== FAAH Fatty-acid amide hydrolase 1, Sus scrofa ==

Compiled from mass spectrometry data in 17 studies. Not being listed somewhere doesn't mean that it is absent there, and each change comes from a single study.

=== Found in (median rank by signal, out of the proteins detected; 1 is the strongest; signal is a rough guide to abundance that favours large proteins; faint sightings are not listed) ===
pancreas; #640 of 6500 (2 studies, 360 to 910)
jejunum; #600 of 3500 (1 study)
ileum; #780 of 3300 (1 study)
caudate nucleus; #1000 of 5100 (1 study)
liver; #1100 of 3700 (2 studies, 610 to 1600)
heart; #700 of 1400 (1 study)
duodenum; #1100 of 3500 (1 study)
pituitary gland; #1600 of 6400 (1 study)
cerebral cortex; #1800 of 4600 (1 study)
granulosa cells; #1600 of 3700 (2 studies, 1500 to 1800)
heart left ventricle; #1600 of 3500 (1 study)
distal colon; #1600 of 3200 (1 study)
left ventricle; #2000 of 5000 (1 study)
right ventricle; #2100 of 5000 (1 study)
anterior pituitary cells; #2700 of 6400 (1 study)
stomach pylorus; #1900 of 3000 (1 study)
left atrium; #2700 of 5200 (1 study)
cecum; #2300 of 3500 (1 study)
longissimus dorsi muscle; #2800 of 5100 (1 study)
right atrium; #2900 of 5200 (1 study)

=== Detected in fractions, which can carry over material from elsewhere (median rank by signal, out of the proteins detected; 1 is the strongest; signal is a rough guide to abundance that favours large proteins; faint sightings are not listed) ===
liver, microsomes; #480 of 1800 (1 study)

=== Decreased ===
jejunum of 7-day-old piglets | PEDV infection vs uninfected control | 2.3x (n=7)
liver microsomes of Göttingen minipigs | postnatal day 3 vs adult | 2.3x (n=4)
liver microsomes of Göttingen minipigs | postnatal day 1 vs adult | 3.3x (n=4)
liver microsomes of Göttingen minipigs | gestational day 108 vs adult | 1.8x (n=4)
liver of 3-day-old wild-type piglets | born to hyperglycemic mothers vs born to normoglycemic mothers | 1.6x (n=9)

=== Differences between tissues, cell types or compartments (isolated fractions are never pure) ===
gastrointestinal mucus of adult pig | jejunum vs proximal colon | 1.7x higher (n=3)